**GTP-binding protein 1 (GTPBP1) in Gallus gallus**

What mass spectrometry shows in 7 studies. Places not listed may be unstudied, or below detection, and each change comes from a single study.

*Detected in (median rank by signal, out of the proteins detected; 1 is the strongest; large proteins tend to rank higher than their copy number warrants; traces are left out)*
• brain [rank 2100 of 6300 (1 study)]
• DT40 cells [rank 2100 of 5100 (2 studies, 1800 to 2300)]
• chondrogenic micromass culture [rank 2300 of 5900 (1 study)]
• bursa of Fabricius (Gallus gallus with Reticuloendotheliosis virus) [rank 2800 of 5600 (1 study)]
• midbrain [rank 3500 of 5800 (1 study)]

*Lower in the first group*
• chondrogenic micromass cultures from chicken embryonic limb bud chondroprogenitor cells; day 15 vs day 1 of chondrogenic culture: 3x (n=3)
• chondrogenic micromass cultures from chicken embryonic limb bud chondroprogenitor cells; day 6 vs day 1 of chondrogenic culture: 1.6x (n=3)

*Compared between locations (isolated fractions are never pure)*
• Gallus gallus embryo cells; migrasomes (collagen) vs cell body: 1.3x higher (n=3)